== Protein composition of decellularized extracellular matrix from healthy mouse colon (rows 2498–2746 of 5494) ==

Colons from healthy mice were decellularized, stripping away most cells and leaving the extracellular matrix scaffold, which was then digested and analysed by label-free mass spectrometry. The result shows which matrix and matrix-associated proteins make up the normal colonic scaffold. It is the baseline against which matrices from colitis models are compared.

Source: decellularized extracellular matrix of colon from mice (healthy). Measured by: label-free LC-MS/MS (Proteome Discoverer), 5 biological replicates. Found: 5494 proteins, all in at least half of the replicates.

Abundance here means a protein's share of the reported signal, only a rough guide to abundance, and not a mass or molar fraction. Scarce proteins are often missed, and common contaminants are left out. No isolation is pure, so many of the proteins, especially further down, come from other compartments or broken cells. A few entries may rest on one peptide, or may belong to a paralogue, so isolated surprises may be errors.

- Rbm15, RNA-binding protein 15 [7.5 ppm]
- Bag5, BAG family molecular chaperone regulator 5 [7.5 ppm]
- Bfar, Bifunctional apoptosis regulator [7.5 ppm]
- Arfrp1, ADP-ribosylation factor-related protein 1 [7.5 ppm]
- Gart, Trifunctional purine biosynthetic protein adenosine-3 [7.5 ppm]
- Susd2, Sushi domain-containing protein 2 [7.5 ppm]
- Frmpd1, FERM and PDZ domain-containing protein 1 [7.5 ppm]
- Mrpl24, Large ribosomal subunit protein uL24m [7.5 ppm]
- Guk1, Guanylate kinase [7.5 ppm]
- Ssr1, Translocon-associated protein subunit alpha [7.4 ppm]
- Tent4a, Terminal nucleotidyltransferase 4A [7.4 ppm]
- Taok2, Serine/threonine-protein kinase TAO2 [7.4 ppm]
- Ngly1, Peptide-N(4)-(N-acetyl-beta-glucosaminyl)asparagine amidase [7.4 ppm]
- Tubal3, Tubulin alpha chain-like 3 [7.4 ppm]
- Sp3, Transcription factor Sp3 [7.4 ppm]
- Zbtb1, Zinc finger and BTB domain-containing protein 1 [7.4 ppm]
- Cul1, Cullin-1 [7.4 ppm]
- Irf2bp1, Interferon regulatory factor 2-binding protein 1 [7.4 ppm]
- Tm9sf3, Transmembrane 9 superfamily member 3 [7.4 ppm]
- Cntrob, Centrobin [7.4 ppm]
- Dcxr, L-xylulose reductase [7.4 ppm]
- Cyth1, Cytohesin-1 [7.4 ppm]
- Rplp1, Large ribosomal subunit protein P1 [7.4 ppm]
- Ralgapb, Ral GTPase-activating protein subunit beta [7.3 ppm]
- Grb10, Growth factor receptor-bound protein 10 [7.3 ppm]
- Atf7ip, Activating transcription factor 7-interacting protein 1 [7.3 ppm]
- Ate1, Arginyl-tRNA--protein transferase 1 [7.3 ppm]
- Khsrp, Far upstream element-binding protein 2 [7.3 ppm]
- Krr1, KRR1 small subunit processome component homolog [7.3 ppm]
- Syde1, Rho GTPase-activating protein SYDE1 [7.3 ppm]
- Stk10, Serine/threonine-protein kinase 10 [7.3 ppm]
- Cwf19l2, CWF19-like protein 2 [7.3 ppm]
- Pcsk2, Neuroendocrine convertase 2 [7.3 ppm]
- Foxp1, Forkhead box protein P1 [7.3 ppm]
- Galnt2, Polypeptide N-acetylgalactosaminyltransferase 2 [7.3 ppm]
- Tnni2, Troponin I, fast skeletal muscle [7.3 ppm]
- Znf8, Zinc finger protein 8 [7.3 ppm]
- Cpa3, Mast cell carboxypeptidase A [7.3 ppm]
- Cyba, Cytochrome b-245 light chain [7.3 ppm]
- Lin7c, Protein lin-7 homolog C [7.3 ppm]
- Nup62, Nuclear pore glycoprotein p62 [7.3 ppm]
- Exoc1, Exocyst complex component 1 [7.3 ppm]
- Doc2g, Double C2-like domain-containing protein gamma [7.2 ppm]
- Dhx30, ATP-dependent RNA helicase DHX30 [7.2 ppm]
- Septin5, Septin-5 [7.2 ppm]
- Arhgap23, Rho GTPase-activating protein 23 [7.2 ppm]
- Nrp1, Neuropilin-1 [7.2 ppm]
- Coro7, Coronin-7 [7.2 ppm]
- Cggbp1, CGG triplet repeat-binding protein 1 [7.2 ppm]
- Nab1, NGFI-A-binding protein 1 [7.2 ppm]
- Grb2, Growth factor receptor-bound protein 2 [7.2 ppm]
- Kcnma1, Calcium-activated potassium channel subunit alpha-1 [7.2 ppm]
- Pdcd4, Programmed cell death protein 4 [7.2 ppm]
- Trim35, E3 ubiquitin-protein ligase TRIM35 [7.2 ppm]
- Dtx3, Probable E3 ubiquitin-protein ligase DTX3 [7.2 ppm]
- Txlna, Alpha-taxilin [7.2 ppm]
- Rgs3, Regulator of G-protein signaling 3 [7.2 ppm]
- Mtif2, Translation initiation factor IF-2, mitochondrial [7.2 ppm]
- Sipa1l2, Signal-induced proliferation-associated 1-like protein 2 [7.2 ppm]
- Cbx6, Chromobox protein homolog 6 [7.2 ppm]
- Cox5a, Cytochrome c oxidase subunit 5A, mitochondrial [7.2 ppm]
- Carhsp1, Calcium-regulated heat stable protein 1 [7.2 ppm]
- Tppp3, Tubulin polymerization-promoting protein family member 3 [7.2 ppm]
- Otulinl, Inactive ubiquitin thioesterase OTULINL [7.1 ppm]
- Plekhg3, Pleckstrin homology domain-containing family G member 3 [7.1 ppm]
- Emsy, BRCA2-interacting transcriptional repressor EMSY [7.1 ppm]
- Capns1, Calpain small subunit 1 [7.1 ppm]
- Rcc2, Protein RCC2 [7.1 ppm]
- Vps37a, Vacuolar protein sorting-associated protein 37A [7.1 ppm]
- Polr2c, DNA-directed RNA polymerase II subunit RPB3 [7.1 ppm]
- Nemp1, Nuclear envelope integral membrane protein 1 [7 ppm]
- Cxxc1, CXXC-type zinc finger protein 1 [7 ppm]
- Strn4, Striatin-4 [7 ppm]
- Pigr, Polymeric immunoglobulin receptor [7 ppm]
- Nfrkb, Nuclear factor related to kappa-B-binding protein [7 ppm]
- Arhgap17, Rho GTPase-activating protein 17 [7 ppm]
- Bmp2k, BMP-2-inducible protein kinase [7 ppm]
- H2ax, Histone H2AX [7 ppm]
- Pik3r1, Phosphatidylinositol 3-kinase regulatory subunit alpha [7 ppm]
- Mgst3, Glutathione S-transferase 3, mitochondrial [7 ppm]
- Wapl, Wings apart-like protein homolog [7 ppm]
- Top1, DNA topoisomerase 1 [7 ppm]
- Rab38, Ras-related protein Rab-38 [7 ppm]
- Cyp20a1, Cytochrome P450 20A1 [7 ppm]
- Prdx4, Peroxiredoxin-4 [7 ppm]
- Txnrd1, Thioredoxin reductase 1, cytoplasmic [7 ppm]
- Arhgap45, Rho GTPase-activating protein 45 [7 ppm]
- G3bp1, Ras GTPase-activating protein-binding protein 1 [7 ppm]
- Sf3b6, Splicing factor 3B subunit 6 [6.9 ppm]
- Polr2a, DNA-directed RNA polymerase II subunit RPB1 [6.9 ppm]
- Nsd3, Histone-lysine N-methyltransferase NSD3 [6.9 ppm]
- Ppil4, Peptidyl-prolyl cis-trans isomerase-like 4 [6.9 ppm]
- Nedd4l, E3 ubiquitin-protein ligase NEDD4-like [6.9 ppm]
- Ttc7b, Tetratricopeptide repeat protein 7B [6.9 ppm]
- Dock4, Dedicator of cytokinesis protein 4 [6.9 ppm]
- Rbmx, RNA-binding motif protein, X chromosome [6.9 ppm]
- Osbpl3, Oxysterol-binding protein-related protein 3 [6.9 ppm]
- Slc23a2, Solute carrier family 23 member 2 [6.9 ppm]
- Med1, Mediator of RNA polymerase II transcription subunit 1 [6.9 ppm]
- Tgfbr1, TGF-beta receptor type-1 [6.9 ppm]
- Slpi, Antileukoproteinase [6.9 ppm]
- Pdzrn3, E3 ubiquitin-protein ligase PDZRN3 [6.8 ppm]
- Maged1, Melanoma-associated antigen D1 [6.8 ppm]
- Vps28, Vacuolar protein sorting-associated protein 28 homolog [6.8 ppm]
- Sting1, Stimulator of interferon genes protein [6.8 ppm]
- Atic, Bifunctional purine biosynthesis protein ATIC [6.8 ppm]
- Vps18, Vacuolar protein sorting-associated protein 18 homolog [6.8 ppm]
- Eif3h, Eukaryotic translation initiation factor 3 subunit H [6.8 ppm]
- Gdap2, Ganglioside-induced differentiation-associated protein 2 [6.8 ppm]
- Sap130, Histone deacetylase complex subunit SAP130 [6.8 ppm]
- Elof1, Transcription elongation factor 1 homolog [6.8 ppm]
- Ociad2, OCIA domain-containing protein 2 [6.8 ppm]
- Polr2e, DNA-directed RNA polymerases I, II, and III subunit RPABC1 [6.8 ppm]
- Rrm1, Ribonucleoside-diphosphate reductase large subunit [6.8 ppm]
- Akap12, A-kinase anchor protein 12 [6.8 ppm]
- Glp1r, Glucagon-like peptide 1 receptor [6.8 ppm]
- Mms19, MMS19 nucleotide excision repair protein homolog [6.8 ppm]
- Vangl1, Vang-like protein 1 [6.8 ppm]
- Ube2d3, Ubiquitin-conjugating enzyme E2 D3 [6.8 ppm]
- H2az2, Histone H2A.V [6.8 ppm]
- Ercc1, DNA excision repair protein ERCC-1 [6.8 ppm]
- Prkd3, Serine/threonine-protein kinase D3 [6.8 ppm]
- Chrdl1, Chordin-like protein 1 [6.8 ppm]
- Cask, Peripheral plasma membrane protein CASK [6.8 ppm]
- Nploc4, Nuclear protein localization protein 4 homolog [6.8 ppm]
- Bicc1, Protein bicaudal C homolog 1 [6.8 ppm]
- Lgals3bp, Galectin-3-binding protein [6.8 ppm]
- Glyr1, Cytokine-like nuclear factor N-PAC [6.7 ppm]
- Ap1g1, AP-1 complex subunit gamma-1 [6.7 ppm]
- Ttn, Titin [6.7 ppm]
- Abcg3, ATP-binding cassette sub-family G member 3 [6.7 ppm]
- Tie1, Tyrosine-protein kinase receptor Tie-1 [6.7 ppm]
- Snap29, Synaptosomal-associated protein 29 [6.7 ppm]
- Dctn2, Dynactin subunit 2 [6.7 ppm]
- Dap3, Small ribosomal subunit protein mS29 [6.7 ppm]
- Cmas, N-acylneuraminate cytidylyltransferase [6.7 ppm]
- Cpsf7, Cleavage and polyadenylation specificity factor subunit 7 [6.7 ppm]
- Ik, Protein Red [6.7 ppm]
- Srsf9, Serine/arginine-rich splicing factor 9 [6.7 ppm]
- Atp5f1e, ATP synthase F(1) complex subunit epsilon, mitochondrial [6.7 ppm]
- Hat1, Histone acetyltransferase type B catalytic subunit [6.7 ppm]
- Uqcrfs1, Cytochrome b-c1 complex subunit Rieske, mitochondrial [6.7 ppm]
- Cracr2a, EF-hand calcium-binding domain-containing protein 4B [6.7 ppm]
- Vps8, Vacuolar protein sorting-associated protein 8 homolog [6.7 ppm]
- Ndufb10, NADH dehydrogenase [ubiquinone] 1 beta subcomplex subunit 10 [6.7 ppm]
- Agfg2, Arf-GAP domain and FG repeat-containing protein 2 [6.7 ppm]
- Parvb, Beta-parvin [6.7 ppm]
- Mab21l2, Protein mab-21-like 2 [6.7 ppm]
- Pik3c3, Phosphatidylinositol 3-kinase catalytic subunit type 3 [6.7 ppm]
- Larp4b, La-related protein 4B [6.6 ppm]
- Fus, RNA-binding protein FUS [6.6 ppm]
- Aip, AH receptor-interacting protein [6.6 ppm]
- Mia3, Transport and Golgi organization protein 1 homolog [6.6 ppm]
- Tnmd, Tenomodulin [6.6 ppm]
- Slk, STE20-like serine/threonine-protein kinase [6.6 ppm]
- Rai2, Retinoic acid-induced protein 2 [6.6 ppm]
- Psmb2, Proteasome subunit beta type-2 [6.6 ppm]
- Nudt4, Diphosphoinositol polyphosphate phosphohydrolase 2 [6.6 ppm]
- Elob, Elongin-B [6.6 ppm]
- Trim30a, Tripartite motif-containing protein 30A [6.6 ppm]
- Shroom3, Protein Shroom3 [6.6 ppm]
- Kdm5a, Lysine-specific demethylase 5A [6.6 ppm]
- Snrpe, Small nuclear ribonucleoprotein E [6.6 ppm]
- Seh1l, Nucleoporin SEH1 [6.6 ppm]
- Mecp2, Methyl-CpG-binding protein 2 [6.6 ppm]
- Sfxn3, Sideroflexin-3 [6.6 ppm]
- Rigi, Antiviral innate immune response receptor RIG-I [6.5 ppm]
- Ficd, Protein adenylyltransferase FICD [6.5 ppm]
- F13a1, Coagulation factor XIII A chain [6.5 ppm]
- Lox, Protein-lysine 6-oxidase [6.5 ppm]
- Pum2, Pumilio homolog 2 [6.5 ppm]
- Rabgap1, Rab GTPase-activating protein 1 [6.5 ppm]
- Polr1d, DNA-directed RNA polymerases I and III subunit RPAC2 [6.5 ppm]
- Ubr7, Putative E3 ubiquitin-protein ligase UBR7 [6.5 ppm]
- Rrp8, Ribosomal RNA-processing protein 8 [6.5 ppm]
- Acaa1a, 3-ketoacyl-CoA thiolase A, peroxisomal [6.5 ppm]
- Sepsecs, O-phosphoseryl-tRNA(Sec) selenium transferase [6.5 ppm]
- Lrriq1, Leucine-rich repeat- and IQ domain-containing protein 1 [6.5 ppm]
- Top2a, DNA topoisomerase 2-alpha [6.5 ppm]
- Pa2g4, Proliferation-associated protein 2G4 [6.5 ppm]
- Poc5, Centrosomal protein POC5 [6.5 ppm]
- Znf865, Zinc finger protein 865 [6.5 ppm]
- Ccdc6, Coiled-coil domain-containing protein 6 [6.5 ppm]
- Igfbp7, Insulin-like growth factor-binding protein 7 [6.5 ppm]
- Q5XFZ0, UPF0711 protein C18orf21 homolog [6.5 ppm]
- Zc3h4, Zinc finger CCCH domain-containing protein 4 [6.4 ppm]
- Ofd1, Centriole and centriolar satellite protein OFD1 [6.4 ppm]
- Cdk1, Cyclin-dependent kinase 1 [6.4 ppm]
- Mgst1, Microsomal glutathione S-transferase 1 [6.4 ppm]
- Armcx3, Armadillo repeat-containing X-linked protein 3 [6.4 ppm]
- Mtor, Serine/threonine-protein kinase mTOR [6.4 ppm]
- Sipa1l1, Signal-induced proliferation-associated 1-like protein 1 [6.4 ppm]
- Adcy7, Adenylate cyclase type 7 [6.4 ppm]
- Mfsd10, Major facilitator superfamily domain-containing protein 10 [6.4 ppm]
- Gcc2, GRIP and coiled-coil domain-containing protein 2 [6.4 ppm]
- Znf771, Zinc finger protein 771 [6.4 ppm]
- Agk, Acylglycerol kinase, mitochondrial [6.4 ppm]
- Tfdp1, Transcription factor Dp-1 [6.4 ppm]
- Commd2, COMM domain-containing protein 2 [6.4 ppm]
- Pdha2, Pyruvate dehydrogenase E1 component subunit alpha, testis-specific form, mitochondrial [6.4 ppm]
- Vat1, Synaptic vesicle membrane protein VAT-1 homolog [6.4 ppm]
- Igkv6-17, Immunoglobulin kappa chain variable 6-17 [6.4 ppm]
- Klc2, Kinesin light chain 2 [6.4 ppm]
- Taok1, Serine/threonine-protein kinase TAO1 [6.3 ppm]
- Afap1l2, Actin filament-associated protein 1-like 2 [6.3 ppm]
- Samd1, Sterile alpha motif domain-containing protein 1 [6.3 ppm]
- Igf2bp2, Insulin-like growth factor 2 mRNA-binding protein 2 [6.3 ppm]
- Pcm1, Pericentriolar material 1 protein [6.3 ppm]
- Repin1, DNA-binding protein REPIN1 [6.3 ppm]
- Stk25, Serine/threonine-protein kinase 25 [6.3 ppm]
- Ndufa1, NADH dehydrogenase [ubiquinone] 1 alpha subcomplex subunit 1 [6.3 ppm]
- Wipi1, WD repeat domain phosphoinositide-interacting protein 1 [6.3 ppm]
- Pycr1, Pyrroline-5-carboxylate reductase 1, mitochondrial [6.3 ppm]
- Znf326, DBIRD complex subunit ZNF326 [6.3 ppm]
- Uba5, Ubiquitin-like modifier-activating enzyme 5 [6.3 ppm]
- Rhpn2, Rhophilin-2 [6.3 ppm]
- Sav1, Protein salvador homolog 1 [6.3 ppm]
- Brix1, Ribosome biogenesis protein BRX1 homolog [6.3 ppm]
- Ddx24, ATP-dependent RNA helicase DDX24 [6.3 ppm]
- Apool, MICOS complex subunit Mic27 [6.3 ppm]
- Pgam1, Phosphoglycerate mutase 1 [6.3 ppm]
- Pbx1, Pre-B-cell leukemia transcription factor 1 [6.3 ppm]
- Npc1, NPC intracellular cholesterol transporter 1 [6.3 ppm]
- Irf5, Interferon regulatory factor 5 [6.2 ppm]
- Taldo1, Transaldolase [6.2 ppm]
- Ptges, Prostaglandin E synthase [6.2 ppm]
- Impact, Protein IMPACT [6.2 ppm]
- Rpl7l1, Large ribosomal subunit protein uL30-like 1 [6.2 ppm]
- Lrrk2, Leucine-rich repeat serine/threonine-protein kinase 2 [6.2 ppm]
- Tom1l2, TOM1-like protein 2 [6.2 ppm]
- Ranbp1, Ran-specific GTPase-activating protein [6.2 ppm]
- Ywhaq, 14-3-3 protein theta [6.2 ppm]
- Plekhh3, Pleckstrin homology domain-containing family H member 3 [6.2 ppm]
- Arhgap1, Rho GTPase-activating protein 1 [6.2 ppm]
- Phb2, Prohibitin-2 [6.2 ppm]
- Fbxo30, F-box only protein 30 [6.2 ppm]
- Eif3g, Eukaryotic translation initiation factor 3 subunit G [6.2 ppm]
- Urgcp, Up-regulator of cell proliferation [6.1 ppm]
- Recql, ATP-dependent DNA helicase Q1 [6.1 ppm]
- Abcc4, ATP-binding cassette sub-family C member 4 [6.1 ppm]
- Tbcb, Tubulin-folding cofactor B [6.1 ppm]
- Cep170, Centrosomal protein of 170 kDa [6.1 ppm]
- Cpsf3, Cleavage and polyadenylation specificity factor subunit 3 [6.1 ppm]
- Atp5mg, ATP synthase F(0) complex subunit g, mitochondrial [6.1 ppm]
- Mlh1, DNA mismatch repair protein Mlh1 [6.1 ppm]
- Ly6d, Lymphocyte antigen 6D [6.1 ppm]
- S100a16, Protein S100-A16 [6.1 ppm]
- Nup188, Nucleoporin NUP188 [6.1 ppm]
- Ptk7, Inactive tyrosine-protein kinase 7 [6.1 ppm]